## Chloroplast chaperonin (OSJNBa0057L21.3), Oryza sativa

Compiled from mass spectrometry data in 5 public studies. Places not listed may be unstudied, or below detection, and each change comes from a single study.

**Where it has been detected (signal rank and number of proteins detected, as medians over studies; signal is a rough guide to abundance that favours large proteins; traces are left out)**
• seed | rank 970 of 6000 (1 study)
• seedling | rank 1300 of 4200 (1 study)
• leaf | rank 1800 of 7700 (4 studies, 550 to 4100)

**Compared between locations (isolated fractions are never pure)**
• Oryza sativa; seed vs leaf: 7.1x higher (n=3)